**ffh (Signal recognition particle protein) in Akkermansia muciniphila**

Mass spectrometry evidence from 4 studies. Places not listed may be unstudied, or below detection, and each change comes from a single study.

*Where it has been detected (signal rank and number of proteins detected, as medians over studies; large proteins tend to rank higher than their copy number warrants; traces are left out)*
• cultured cells | rank 340 of 1400 (3 studies, 220 to 360)

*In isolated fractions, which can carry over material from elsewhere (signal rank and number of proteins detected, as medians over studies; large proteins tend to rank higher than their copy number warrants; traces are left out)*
• cultured cells, extracellular vesicles | rank 160 of 1200 (1 study)

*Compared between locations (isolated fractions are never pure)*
• extracellular vesicles vs EV-free supernatant [secreted fractions of Akkermansia muciniphila culture medium]: 79-fold higher (n=3)